Chlamydomonas reinhardtii CHLRE_10g417700v5 Uncharacterized protein

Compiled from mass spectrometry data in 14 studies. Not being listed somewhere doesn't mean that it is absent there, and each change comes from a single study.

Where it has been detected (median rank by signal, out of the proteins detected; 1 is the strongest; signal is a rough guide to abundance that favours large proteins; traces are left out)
cultured cells — no. 170 of 2600 (11 studies, middle half 150 to 190)

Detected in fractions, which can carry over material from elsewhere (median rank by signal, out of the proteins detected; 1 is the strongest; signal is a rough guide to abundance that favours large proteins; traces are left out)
cultured cells, nucleus — no. 58 of 460 (1 study)
cultured cells, thylakoids — no. 160 of 2200 (1 study)
cultured cells, membranes — no. 380 of 1800 (1 study)

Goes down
Chlamydomonas reinhardtii CC-4349 cells grown photoautotrophically; very low CO2 (24 h) vs high CO2, in wild type: 1.5x (n=6)